# Epidermal growth factor receptor pathway substrate 15-like 1a (eps15l1a) in Danio rerio

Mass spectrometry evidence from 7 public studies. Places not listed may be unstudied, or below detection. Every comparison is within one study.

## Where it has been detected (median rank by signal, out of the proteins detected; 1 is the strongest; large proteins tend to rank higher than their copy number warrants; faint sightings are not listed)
- larval trunk [rank 930 of 5700 (1 study)]
- eye [rank 1700 of 2700 (1 study)]
- sperm [rank 2300 of 4700 (1 study)]
- larva [rank 2700 of 6000 (1 study)]
- ventricle [rank 2800 of 5000 (1 study)]
- atrium [rank 3000 of 5300 (1 study)]
- embryo [rank 4100 of 7700 (1 study)]
- PAC2 cells [rank 4400 of 6400 (1 study)]